DDX6 (Probable ATP-dependent RNA helicase DDX6), Gallus gallus

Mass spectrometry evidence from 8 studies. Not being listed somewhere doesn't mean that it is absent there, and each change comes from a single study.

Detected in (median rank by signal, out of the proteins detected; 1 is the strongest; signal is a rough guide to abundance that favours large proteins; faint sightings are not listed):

* DT40 cells: #360 of 5100 (2 studies, 300 to 430)
* DF-1 cells (Gallus gallus with Infectious bursal disease virus): #510 of 2900 (1 study)
* DF-1 cells: #540 of 2800 (1 study)
* bursa of Fabricius (Gallus gallus with Reticuloendotheliosis virus): #770 of 5600 (1 study)
* midbrain: #790 of 5800 (1 study)
* brain: #840 of 6300 (1 study)
* liver: #940 of 5300 (1 study)
* embryonic fibroblasts: #780 of 2300 (1 study)

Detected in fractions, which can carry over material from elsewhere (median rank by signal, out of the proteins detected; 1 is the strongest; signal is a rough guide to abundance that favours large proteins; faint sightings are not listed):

* DT40 cells, chromatin: #1100 of 4200 (1 study)